**Protein abundance in an untreated Arabidopsis thaliana cell suspension culture (rows 1–393 of 2757)**

These are proteins extracted from an Arabidopsis thaliana cell suspension culture grown without any labelling amino acid analogue or isotope. The culture was the unlabelled reference in a study testing metabolic tagging of newly made proteins with methionine analogues such as homopropargylglycine. Cells in suspension culture are undifferentiated and grow mainly on sugar from the medium rather than on photosynthesis.

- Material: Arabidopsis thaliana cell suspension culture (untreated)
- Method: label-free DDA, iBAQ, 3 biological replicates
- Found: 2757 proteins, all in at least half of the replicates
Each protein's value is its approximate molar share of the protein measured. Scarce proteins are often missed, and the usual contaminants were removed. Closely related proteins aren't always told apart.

- FBA6 Fructose-bisphosphate aldolase 6, cytosolic | 1.6%
- CPN20 20 kDa chaperonin, chloroplastic | 1.4%
- GAPC1 Glyceraldehyde-3-phosphate dehydrogenase GAPC1, cytosolic | 1.4%
- CPN10 10 kDa chaperonin, mitochondrial | 1.4%
- CPN60A1 Chaperonin 60 subunit alpha 1, chloroplastic | 1.3%
- TRX3 Thioredoxin H3 | 1.1%
- NDK1 Nucleoside diphosphate kinase 1 | 0.93%
- P23-1 Co-chaperone protein p23-1 | 0.85%
- GRF1 14-3-3-like protein GF14 chi | 0.81%
- RUB2/RUB1/UBQ9 Ubiquitin-NEDD8-like protein RUB2 | 0.8%
- RPL9B Large ribosomal subunit protein uL6z/uL6y | 0.71%
- At1g07660 Histone H4 | 0.7%
- RPS28A Small ribosomal subunit protein eS28z/eS28y | 0.69%
- TUBA6 Tubulin alpha-6 chain | 0.64%
- HTR2/At1g13370/At5g65350/… Histone H3.1 | 0.62%
- RPL34B Large ribosomal subunit protein eL34y | 0.59%
- RPS14A Small ribosomal subunit protein uS11z | 0.59%
- ACT7 Actin-7 | 0.59%
- FBA8 Fructose-bisphosphate aldolase 8, cytosolic | 0.59%
- CTIMC Triosephosphate isomerase, cytosolic | 0.58%
- PGK3 Phosphoglycerate kinase 3, cytosolic | 0.57%
- RPL13B Large ribosomal subunit protein eL13z | 0.54%
- RPS6B Small ribosomal subunit protein eS6y | 0.53%
- ENO2 Bifunctional enolase 2/transcriptional activator | 0.53%
- At5g08690/At5g08670/At5g08680 ATP synthase subunit beta-2, mitochondrial | 0.52%
- RPS27A/RPS27B Small ribosomal subunit protein eS27z | 0.52%
- RPL6B/RPL6C Large ribosomal subunit protein eL6y | 0.51%
- AT1G07930 GTP binding Elongation factor Tu family protein | 0.51%
- HSP70-1 Heat shock 70 kDa protein 1 | 0.5%
- SAHH1 Adenosylhomocysteinase 1 | 0.49%
- RPS8A Small ribosomal subunit protein eS8z | 0.49%
- RPS9B Small ribosomal subunit protein uS4z | 0.49%
- APX1 L-ascorbate peroxidase 1, cytosolic | 0.48%
- TCTP1 Translationally-controlled tumor protein 1 | 0.47%
- RPL11B/RPL11A Large ribosomal subunit protein uL5y/uL5x/uL5w | 0.47%
- RPL7B Large ribosomal subunit protein uL30y | 0.45%
- HSP90-2 Heat shock protein 90-2 | 0.45%
- RPS5B Small ribosomal subunit protein uS7y | 0.44%
- At5g48480 Uncharacterized protein At5g48480 | 0.43%
- RPS17C/RPS17B/RPS17D/… Small ribosomal subunit protein eS17x | 0.43%
- ANN1 Annexin D1 | 0.41%
- METK4 S-adenosylmethionine synthase 4 | 0.41%
- At5g13850 Nascent polypeptide-associated complex subunit alpha-like protein 3 | 0.41%
- RBG2 Glycine-rich RNA-binding protein 2, mitochondrial | 0.4%
- RAN1/RAN3/RAN2 GTP-binding nuclear protein Ran-1 | 0.4%
- LOS1 Elongation factor 2 | 0.4%
- RBG7 Glycine-rich RNA-binding protein 7 | 0.4%
- RPS18A Small ribosomal subunit protein uS13z/uS13y/uS13x | 0.39%
- QCR7-2 Cytochrome b-c1 complex subunit 7-2, mitochondrial | 0.39%
- RPS3A Small ribosomal subunit protein uS3z | 0.38%
- At5g22880 Histone H2B.10 | 0.37%
- RPS5A Small ribosomal subunit protein uS7z | 0.37%
- CPN60 Chaperonin CPN60, mitochondrial | 0.37%
- GRXC2 Glutaredoxin-C2 | 0.36%
- ASP2 Aspartate aminotransferase, cytoplasmic isozyme 1 | 0.36%
- RPS7C Small ribosomal subunit protein eS7x | 0.35%
- RPL18C Large ribosomal subunit protein eL18x | 0.35%
- At3g62530 ARM repeat superfamily protein | 0.35%
- At1g23100 GroES-like family protein | 0.35%
- RPS24A Small ribosomal subunit protein eS24z | 0.35%
- RPL12B Large ribosomal subunit protein uL11y | 0.35%
- RPS16C/RPS16A Small ribosomal subunit protein uS9x | 0.34%
- RPS4B/RPS4A/RPS4D Small ribosomal subunit protein eS4y | 0.33%
- At1g53240 Malate dehydrogenase 1, mitochondrial | 0.33%
- At1g52740/H2AV/At2g38810/… Probable histone H2A variant 3 | 0.33%
- RPS28C Small ribosomal subunit protein eS28x | 0.33%
- VDAC1 Mitochondrial outer membrane protein porin 1 | 0.33%
- RPS26C Small ribosomal subunit protein eS26x | 0.32%
- FIB1 rRNA 2'-O-methyltransferase fibrillarin 1 | 0.32%
- RPL23A Large ribosomal subunit protein uL14x/uL14z/uL14y | 0.32%
- GRF3 14-3-3-like protein GF14 psi | 0.31%
- RPL24B/RPL24A Large ribosomal subunit protein eL24y | 0.31%
- PRS4 Ribose-phosphate pyrophosphokinase 4 | 0.31%
- At2g27730 Uncharacterized protein At2g27730, mitochondrial | 0.3%
- AAC2 ADP,ATP carrier protein 2, mitochondrial | 0.3%
- At3g12390 Nascent polypeptide-associated complex subunit alpha-like protein 1 | 0.3%
- CYP18-4 Peptidyl-prolyl cis-trans isomerase CYP18-4 | 0.3%
- RPL32A Large ribosomal subunit protein eL32z | 0.29%
- RPS15A Small ribosomal subunit protein uS19u | 0.28%
- RPS2C Small ribosomal subunit protein uS5x | 0.28%
- MDH1 Malate dehydrogenase 1, cytoplasmic | 0.28%
- RPL8A Large ribosomal subunit protein uL2z | 0.28%
- RPL21E/RPL21A Large ribosomal subunit protein eL21x/eL21w | 0.27%
- CYP19-1 Peptidyl-prolyl cis-trans isomerase CYP19-1 | 0.27%
- CYTC-1 Cytochrome c-1 | 0.27%
- VDAC3 Mitochondrial outer membrane protein porin 3 | 0.27%
- RPS3AA Small ribosomal subunit protein eS1z | 0.26%
- CYS6 Cysteine proteinase inhibitor 6 | 0.26%
- BIP2 Heat shock 70 kDa protein BIP2 | 0.26%
- RPS12C Small ribosomal subunit protein eS12y | 0.25%
- RPS13B Small ribosomal subunit protein uS15y | 0.25%
- RPL27B Large ribosomal subunit protein eL27y | 0.25%
- GLX1 Lactoylglutathione lyase GLX1 | 0.25%
- RPL17A/RPL17B Large ribosomal subunit protein uL22z | 0.25%
- NUCL1 Nucleolin 1 | 0.25%
- HDT2 Histone deacetylase HDT2 | 0.24%
- SAR1B Small COPII coat GTPase SAR1B | 0.24%
- MPPbeta Probable mitochondrial-processing peptidase subunit beta, mitochondrial | 0.23%
- MS1 5-methyltetrahydropteroyltriglutamate--homocysteine methyltransferase 1 | 0.23%
- RPL22B Large ribosomal subunit protein eL22z | 0.23%
- At1g09640 Probable elongation factor 1-gamma 1 | 0.23%
- CPN60B2 Chaperonin 60 subunit beta 2, chloroplastic | 0.23%
- RPL31C/RPL31B/RPL31A Large ribosomal subunit protein eL31x | 0.23%
- RPP0B/RPP0C/RPP0A Large ribosomal subunit protein uL10y | 0.22%
- RPS20A Small ribosomal subunit protein uS10z/uS10x | 0.22%
- PIN1 Peptidyl-prolyl cis-trans isomerase Pin1 | 0.22%
- CYS1 Cysteine proteinase inhibitor 1 | 0.22%
- CDC48A Cell division control protein 48 homolog A | 0.22%
- YMF19 ATP synthase protein YMF19 | 0.22%
- ACO3 Aconitate hydratase 3, mitochondrial | 0.21%
- Y14 RNA-binding protein Y14 | 0.21%
- HSP70-10 Heat shock 70 kDa protein 10, mitochondrial | 0.21%
- PDIL2-1 Protein disulfide-isomerase like 2-1 | 0.21%
- At5g12110 Elongation factor 1-beta 1 | 0.21%
- At1g57720 Probable elongation factor 1-gamma 2 | 0.21%
- RPL35A/RPL35C Large ribosomal subunit protein uL29z | 0.19%
- RPS11A Small ribosomal subunit protein uS17z | 0.19%
- ARASP/ARASP2 Membrane metalloprotease ARASP, chloroplastic | 0.19%
- RPL23AB/RPL23AA Large ribosomal subunit protein uL23y | 0.19%
- RPL5A Large ribosomal subunit protein uL18z | 0.19%
- HSP70-9 Heat shock 70 kDa protein 9, mitochondrial | 0.19%
- AT2G43780 unknown protein | 0.19%
- RPP1C Large ribosomal subunit protein P1y | 0.19%, detected in 2 of 3
- AVP1 Pyrophosphate-energized vacuolar membrane proton pump 1 | 0.19%
- RPL4A Large ribosomal subunit protein uL4z | 0.19%
- PGK1 Phosphoglycerate kinase 1, chloroplastic | 0.18%
- HSP90-5 Heat shock protein 90-5, chloroplastic | 0.18%
- MOD1 Enoyl-[acyl-carrier-protein] reductase [NADH], chloroplastic | 0.18%
- CYP18-3 Peptidyl-prolyl cis-trans isomerase CYP18-3 | 0.18%
- At3g52300 ATP synthase subunit d, mitochondrial | 0.18%
- GDI1 Guanosine nucleotide diphosphate dissociation inhibitor 1 | 0.18%
- EBP1 ERBB-3 BINDING PROTEIN 1 | 0.18%
- RPS27D Small ribosomal subunit protein eS27w | 0.18%
- FBA3 Fructose-bisphosphate aldolase 3, chloroplastic | 0.18%
- RPP1B Large ribosomal subunit protein P1z | 0.18%
- QCR9 Cytochrome b-c1 complex subunit 9, mitochondrial | 0.17%
- HSP70-15 Heat shock 70 kDa protein 15 | 0.17%
- At3g47520 Malate dehydrogenase, chloroplastic | 0.17%
- RPL30C/RPL30A Large ribosomal subunit protein eL30x | 0.17%
- TIF4A-2 Eukaryotic initiation factor 4A-2 | 0.17%
- RPL27AB Large ribosomal subunit protein uL15y | 0.17%
- GRF6 14-3-3-like protein G-BOX factor 14 lambda | 0.17%
- RPL22C Large ribosomal subunit protein eL22y | 0.17%, detected in 2 of 3
- RPL38A Large ribosomal subunit protein eL38z/eL38y | 0.17%
- At1g30230 Elongation factor 1-delta 1 | 0.17%
- RPSaA Small ribosomal subunit protein uS2z | 0.16%
- RPL26A Large ribosomal subunit protein uL24z | 0.16%
- ADK1 Adenosine kinase 1 | 0.16%
- PRXIIB Peroxiredoxin-2B | 0.16%
- ELF5A-2 Eukaryotic translation initiation factor 5A-2 | 0.16%
- RPL14B Large ribosomal subunit protein eL14y | 0.16%
- POP2 Gamma-aminobutyrate transaminase POP2, mitochondrial | 0.16%
- CCT7 T-complex protein 1 subunit eta | 0.16%
- RPP2A Large ribosomal subunit protein P2z | 0.16%
- SPR1 Protein SPIRAL1 | 0.15%
- RPS23B/RPS23A Small ribosomal subunit protein uS12y | 0.15%
- RPS25B Small ribosomal subunit protein eS25y | 0.15%
- TUFA Elongation factor Tu, mitochondrial | 0.15%
- At2g20420 Succinate--CoA ligase [ADP-forming] subunit beta, mitochondrial | 0.15%
- RPL15A/RPL15B Large ribosomal subunit protein eL15z | 0.15%
- RPS29A Small ribosomal subunit protein uS14z/uS14y/uS14x | 0.15%
- RPL10AA Large ribosomal subunit protein uL1z | 0.15%
- TKL-1 Transketolase-1, chloroplastic | 0.15%
- RPP2B Large ribosomal subunit protein P2y | 0.15%
- ADH1 Alcohol dehydrogenase class-P | 0.15%
- GSTF10 Glutathione S-transferase F10 | 0.14%
- GRF10 14-3-3-like protein GF14 epsilon | 0.14%
- OASB Cysteine synthase, chloroplastic/chromoplastic | 0.14%
- At5g13450 ATP synthase subunit O, mitochondrial | 0.14%
- CSY4 Citrate synthase 4, mitochondrial | 0.14%
- RPL14A Large ribosomal subunit protein eL14z | 0.14%
- ATJ2 Chaperone protein dnaJ 2 | 0.14%
- LPD2 Dihydrolipoyl dehydrogenase 2, mitochondrial | 0.14%
- At1g73230 Nascent polypeptide-associated complex subunit beta | 0.14%, detected in 2 of 3
- UCR1-1/UCR1-2 Cytochrome b-c1 complex subunit Rieske-1, mitochondrial | 0.14%
- RPL35AD/RPL35AB Large ribosomal subunit protein eL33x | 0.14%
- ARP1 Large ribosomal subunit protein uL3z | 0.13%
- CRT1 Calreticulin-1 | 0.13%
- RPS20B Small ribosomal subunit protein uS10y | 0.13%
- RGP2 UDP-arabinopyranose mutase 2 | 0.13%
- PGDH1 D-3-phosphoglycerate dehydrogenase 1, chloroplastic | 0.13%
- UCRY Cytochrome b-c1 complex subunit 10, mitochondrial | 0.13%
- RGGC RGG repeats nuclear RNA binding protein C | 0.13%
- MBF1A Multiprotein-bridging factor 1a | 0.13%
- At1g42960 expressed protein localized to the inner membrane of the chloroplast. | 0.13%
- CCT2 T-complex protein 1 subunit beta | 0.13%
- RPL28A Large ribosomal subunit protein eL28z | 0.13%
- SUMO2 Small ubiquitin-related modifier 2 | 0.13%
- AT5G46020.1 | 0.12%
- At2g32520 alpha/beta-Hydrolases superfamily protein | 0.12%
- VHA-G1 V-type proton ATPase subunit G1 | 0.12%
- NRP1 NAP1-related protein 1 | 0.12%
- PDH2 Pyruvate dehydrogenase E1 component subunit beta-1, mitochondrial | 0.12%
- VTC4 Inositol-phosphate phosphatase | 0.12%
- At1g54690/At1g08880/RAT5/… Probable histone H2AXb | 0.12%, detected in 2 of 3
- At1g15270 Translation machinery associated TMA7 | 0.12%
- AT3G12050 Aha1 domain-containing protein | 0.12%
- CPN10-2 10 kDa chaperonin 2, chloroplastic | 0.12%
- At5g08300 Succinate--CoA ligase [ADP-forming] subunit alpha-1, mitochondrial | 0.12%
- RPP3B Large ribosomal subunit protein P3y | 0.12%
- ATPA ATP synthase subunit alpha, mitochondrial | 0.11%
- NADP-ME2 NADP-dependent malic enzyme 2 | 0.11%
- RPS12A Small ribosomal subunit protein eS12z | 0.11%
- BCCP1 Biotin carboxyl carrier protein of acetyl-CoA carboxylase 1, chloroplastic | 0.11%
- RPL7C Large ribosomal subunit protein uL30x | 0.11%
- TIF3I1 Eukaryotic translation initiation factor 3 subunit I | 0.11%
- RPL10C Large ribosomal subunit protein uL16x | 0.11%
- YchF1 Obg-like ATPase 1 | 0.11%
- ATX1 Copper transport protein ATX1 | 0.11%
- AT5G11200 DEAD/DEAH box RNA helicase family protein | 0.11%
- HINT1 Adenylylsulfatase HINT1 | 0.11%
- AAC1 ADP,ATP carrier protein 1, mitochondrial | 0.11%
- OASA1 Cysteine synthase 1 | 0.11%
- MBS2 Protein METHYLENE BLUE SENSITIVITY 2 | 0.11%, detected in 2 of 3
- RPS15AA Small ribosomal subunit protein uS8z/uS8w | 0.11%
- SSU1 3-isopropylmalate dehydratase small subunit 1 | 0.11%
- RPL7AA Large ribosomal subunit protein eL8z | 0.11%
- HOP2 Hsp70-Hsp90 organizing protein 2 | 0.11%
- PHB3 Prohibitin-3, mitochondrial | 0.11%
- UGP2 UTP--glucose-1-phosphate uridylyltransferase 2 | 0.11%
- TUBB4 Tubulin beta-4 chain | 0.1%
- PFD5 Prefoldin subunit 5 | 0.1%
- GRF2 14-3-3-like protein GF14 omega | 0.1%
- At1g56110 homolog of nucleolar protein NOP56 | 0.1%
- GDH2 Glutamate dehydrogenase 2 | 0.1%
- NTR2 Thioredoxin reductase 2 | 0.1%
- CYTB5-E Cytochrome b5 isoform E | 0.1%
- MDAR1 Monodehydroascorbate reductase 1, peroxisomal | 0.099%
- PBA1 Proteasome subunit beta type-6 | 0.099%
- GRF9 14-3-3-like protein GF14 mu | 0.099%
- At3g58610 Ketol-acid reductoisomerase, chloroplastic | 0.099%
- RPL13AB Large ribosomal subunit protein uL13y | 0.099%
- PCNA/PCNA2 Proliferating cellular nuclear antigen 1 | 0.098%
- COX6B-1 Cytochrome c oxidase subunit 6b-1 | 0.098%
- FD3 Ferredoxin-3, chloroplastic | 0.097%
- PGM2 Probable 2,3-bisphosphoglycerate-independent phosphoglycerate mutase 2 | 0.097%
- RPS6A Small ribosomal subunit protein eS6z | 0.097%
- HSP70-6 Heat shock 70 kDa protein 6, chloroplastic | 0.095%
- RBG5 Glycine-rich RNA-binding protein 5, mitochondrial | 0.095%
- GNAT8 GCN5-related N-acetyltransferase 8 | 0.095%
- At2g35605 SWIB/MDM2 domain superfamily protein | 0.094%
- AER NADPH-dependent oxidoreductase 2-alkenal reductase | 0.094%
- PHT1-4 Inorganic phosphate transporter 1-4 | 0.094%
- MORF6 Multiple organellar RNA editing factor 6, mitochondrial | 0.093%
- AT5G62700.1 tubulin beta chain 3 | 0.092%
- RPL19C Large ribosomal subunit protein eL19y | 0.092%
- At5g47030 ATP synthase subunit delta', mitochondrial | 0.092%
- FKBP62 Peptidyl-prolyl cis-trans isomerase FKBP62 | 0.092%
- PDIL1-1 Protein disulfide isomerase-like 1-1 | 0.092%
- RPL19A Large ribosomal subunit protein eL19x | 0.092%
- RPL19B Large ribosomal subunit protein eL19z | 0.091%
- LYSA2 Diaminopimelate decarboxylase 2, chloroplastic | 0.091%
- RPS19A Small ribosomal subunit protein eS19z | 0.091%
- CCT1 T-complex protein 1 subunit alpha | 0.09%
- CNX1 Calnexin homolog 1 | 0.09%
- ADH2 Alcohol dehydrogenase class-3 | 0.089%
- TSN1 Ribonuclease TUDOR 1 | 0.089%
- RPL18AB Large ribosomal subunit protein eL20y | 0.089%
- MPC1 Mitochondrial pyruvate carrier 1 | 0.088%
- CCT5 T-complex protein 1 subunit epsilon | 0.088%
- SMD1B Small nuclear ribonucleoprotein SmD1b | 0.088%
- ACP3 Acyl carrier protein 3, chloroplastic | 0.088%
- RPL13AA Large ribosomal subunit protein uL13z | 0.088%
- BAS1 2-Cys peroxiredoxin BAS1, chloroplastic | 0.088%
- RANBP1A Ran-binding protein 1 homolog a | 0.088%
- PBD2 Proteasome subunit beta type-2-B | 0.087%
- AT5G59840.1 Ras-related small GTP-binding family protein | 0.087%
- GSTU19 Glutathione S-transferase U19 | 0.086%
- GRF8 14-3-3-like protein G-BOX factor 14 kappa | 0.086%
- GAD1 Glutamate decarboxylase 1 | 0.085%
- IDH1 Isocitrate dehydrogenase [NAD] regulatory subunit 1, mitochondrial | 0.084%
- NDPK3/NDK4 Nucleoside diphosphate kinase III, chloroplastic/mitochondrial | 0.084%
- CCT8 T-complex protein 1 subunit theta | 0.083%
- MSD1 Superoxide dismutase [Mn] 1, mitochondrial | 0.082%
- AT5G13420.1 Aldolase-type TIM barrel family protein | 0.081%
- At1g24360 3-oxoacyl-[acyl-carrier-protein] reductase, chloroplastic | 0.081%
- HSBP Heat shock factor-binding protein | 0.08%
- At2g39080 NAD(P)-binding Rossmann-fold superfamily protein | 0.08%
- HS1 Stress-response A/B barrel domain-containing protein HS1 | 0.079%
- At4g24830 Argininosuccinate synthase, chloroplastic | 0.079%
- CYP19-3 Peptidyl-prolyl cis-trans isomerase CYP19-3 | 0.079%
- At3g48140 B12D protein | 0.079%
- At1g23190 Probable phosphoglucomutase, cytoplasmic 1 | 0.079%
- THRRS Threonine--tRNA ligase, mitochondrial 1 | 0.078%
- METK3 S-adenosylmethionine synthase 3 | 0.078%
- RPL36C Large ribosomal subunit protein eL36x | 0.078%
- RPL28C Large ribosomal subunit protein eL28y | 0.078%
- rps8 Small ribosomal subunit protein uS8c | 0.077%, detected in 2 of 3
- SHM4 Serine hydroxymethyltransferase 4 | 0.077%
- ARF1 ADP-ribosylation factor 1 | 0.077%
- SUMO1 Small ubiquitin-related modifier 1 | 0.076%, detected in 2 of 3
- PAE2 Proteasome subunit alpha type-5-B | 0.076%
- TOM9-2 Mitochondrial import receptor subunit TOM9-2 | 0.076%
- CCT4 T-complex protein 1 subunit delta | 0.075%
- HSP90-1 Heat shock protein 90-1 | 0.075%
- RABH1B Ras-related protein RABH1b | 0.075%
- At5g25940 early nodulin-related | 0.075%
- TIM Triosephosphate isomerase, chloroplastic | 0.074%
- GRF7 14-3-3-like protein GF14 nu | 0.074%
- RICE1 Protein RISC-INTERACTING CLEARING 3'-5' EXORIBONUCLEASE 1 | 0.073%
- GRXC4 Glutaredoxin-C4 | 0.073%
- RPS24B Small ribosomal subunit protein eS24y | 0.072%
- ATP4 ATP synthase protein MI25 | 0.072%
- PSAT1 Phosphoserine aminotransferase 1, chloroplastic | 0.072%
- CCT6A T-complex protein 1 subunit zeta 1 | 0.072%
- At1g07750 RmlC-like cupins superfamily protein | 0.072%
- ASP3 Aspartate aminotransferase 3, chloroplastic | 0.072%
- RABD2B/RABD2C Ras-related protein RABD2b | 0.072%
- LSM2 Sm-like protein LSM2 | 0.072%
- GLN1-1 Glutamine synthetase cytosolic isozyme 1-1 | 0.07%
- UBP6 Ubiquitin carboxyl-terminal hydrolase 6 | 0.07%
- At4g30220 Probable small nuclear ribonucleoprotein F | 0.07%
- CML14 Probable calcium-binding protein CML14 | 0.07%
- MPPalpha1 Probable mitochondrial-processing peptidase subunit alpha-1, mitochondrial | 0.069%
- PRF2 Profilin-2 | 0.069%
- HSP70-3 Heat shock 70 kDa protein 3 | 0.068%
- SYNC1 Asparagine--tRNA ligase, cytoplasmic 1 | 0.068%
- KDSA1 2-dehydro-3-deoxyphosphooctonate aldolase 1 | 0.068%
- MPT3 Mitochondrial phosphate carrier protein 3, mitochondrial | 0.068%
- RPL4D Large ribosomal subunit protein uL4y | 0.068%
- VHA-A V-type proton ATPase catalytic subunit A | 0.067%
- MAGO Protein mago nashi homolog | 0.067%
- CHC1 Clathrin heavy chain 1 | 0.067%
- AERO2 Endoplasmic reticulum oxidoreductin-2 | 0.067%
- RSZ22/RSZ22A Serine/arginine-rich splicing factor RSZ22 | 0.066%
- HSP17.7 17.7 kDa class II heat shock protein | 0.066%, detected in 2 of 3
- At2g20760 Clathrin light chain 1 | 0.066%
- RPS10C Small ribosomal subunit protein eS10x | 0.065%, detected in 2 of 3
- CAM6/CAM7 Calmodulin-6 | 0.065%
- At4g30010 unknown protein | 0.065%
- IMPA2 Importin subunit alpha-2 | 0.065%
- VHA-E1 V-type proton ATPase subunit E1 | 0.064%
- RABC1 Ras-related protein RABC1 | 0.064%
- At4g22670 FAM10 family protein At4g22670 | 0.064%
- RPS3AB Small ribosomal subunit protein eS1y | 0.063%
- CAND1 Cullin-associated NEDD8-dissociated protein 1 | 0.063%
- CYTB5-D Cytochrome B5 isoform D | 0.063%
- RPL6A Large ribosomal subunit protein eL6z | 0.062%, detected in 2 of 3
- RABA1B Ras-related protein RABA1b | 0.062%
- DUT Deoxyuridine 5'-triphosphate nucleotidohydrolase | 0.062%
- TIM13 Mitochondrial import inner membrane translocase subunit TIM13 | 0.061%
- KDSB 3-deoxy-manno-octulosonate cytidylyltransferase, mitochondrial | 0.06%
- PLAT1 PLAT domain-containing protein 1 | 0.06%
- MDH2 Malate dehydrogenase 2, cytoplasmic | 0.06%
- PAPP5 Serine/threonine-protein phosphatase 5 | 0.06%
- PMD2 Peroxisomal and mitochondrial division factor 2 | 0.059%
- RPL7AB Large ribosomal subunit protein eL8y | 0.059%, detected in 2 of 3
- At3g06610 DNA-binding enhancer protein-related | 0.059%
- At5g19440 NAD(P)-binding Rossmann-fold superfamily protein | 0.059%
- At2g23930 Probable small nuclear ribonucleoprotein G | 0.058%
- VAMP721/VAMP722 Vesicle-associated membrane protein 721 | 0.058%
- ALS Acetolactate synthase, chloroplastic | 0.058%
- VHA-B1/VHA-B3 V-type proton ATPase subunit B1 | 0.058%
- SAM2 S-adenosylmethionine synthase 2 | 0.058%
- AIG2A Protein AIG2 A | 0.058%
- RBG8 Glycine-rich RNA-binding protein 8 | 0.058%
- RCA Ribulose bisphosphate carboxylase/oxygenase activase, chloroplastic | 0.057%
- EIF2B Eukaryotic translation initiation factor 2 subunit beta | 0.057%
- ENO1 Enolase 1, chloroplastic | 0.057%
- AT5G17710.1 Co-chaperone GrpE family protein | 0.057%
- CAD5 Cinnamyl alcohol dehydrogenase 5 | 0.057%
- TEB Protein TEEBE | 0.057%
- RACK1A Small ribosomal subunit protein RACK1z | 0.056%
- CICDH Cytosolic isocitrate dehydrogenase [NADP] | 0.056%
- RPS7A Small ribosomal subunit protein eS7z | 0.056%
- PGD3 6-phosphogluconate dehydrogenase, decarboxylating 3, chloroplastic | 0.056%
- GAPB Glyceraldehyde-3-phosphate dehydrogenase GAPB, chloroplastic | 0.055%
- At2g33210 Chaperonin CPN60-like 1, mitochondrial | 0.055%
- CCH Copper transport protein CCH | 0.054%
- ASE1 Amidophosphoribosyltransferase 1, chloroplastic | 0.054%
- TOC75-3 Protein TOC75-3, chloroplastic | 0.054%
- AT4G21105 cytochrome-c oxidases | 0.054%, detected in 2 of 3
- HDT3 Histone deacetylase HDT3 | 0.054%
- CEL3 Endoglucanase 9 | 0.053%
- PYRE-F Uridine 5'-monophosphate synthase | 0.053%
- AT1G29250.1 Alba DNA/RNA-binding protein | 0.053%
- AT3G11780 MD-2-related lipid recognition domain-containing protein / ML domain-containing protein | 0.053%, detected in 2 of 3
- At5g42850 Thioredoxin-like protein Clot | 0.053%
- PBF1 Proteasome subunit beta type-1 | 0.053%
- APT1 Adenine phosphoribosyltransferase 1, chloroplastic | 0.053%
- DTC Mitochondrial dicarboxylate/tricarboxylate transporter DTC | 0.053%
- FAB2 Stearoyl-[acyl-carrier-protein] 9-desaturase 7, chloroplastic | 0.053%
- VDAC2 Mitochondrial outer membrane protein porin 2 | 0.052%
- RPL37C/RPL37B/RPL37A Large ribosomal subunit protein eL37x | 0.052%, detected in 2 of 3
- ACBP6 Acyl-CoA-binding domain-containing protein 6 | 0.052%
- At1g24050 RNA-processing, Lsm domain | 0.052%
- HIT4 Protein HEAT INTOLERANT 4 | 0.052%
- AKR2B Ankyrin repeat domain-containing protein 2B | 0.051%
- PGIC Glucose-6-phosphate isomerase, cytosolic | 0.051%
- LTA2 Dihydrolipoyllysine-residue acetyltransferase component 4 of pyruvate dehydrogenase complex, chloroplastic | 0.051%
- At2g40290 Eukaryotic translation initiation factor 2 subunit alpha homolog | 0.051%
- At5g19510 Elongation factor 1-beta 2 | 0.051%
- AT3G52990 Pyruvate kinase family protein | 0.051%

Glycolytic enzymes (fructose-bisphosphate aldolase, GAPDH, triosephosphate isomerase, phosphoglycerate kinase, enolase), ribosomal proteins and chaperonins dominate the top, which fits rapidly dividing cells that rely on sugar breakdown. The light-harvesting protein CP29.2 ranks far down, consistent with cultured cells that have little photosynthetic machinery.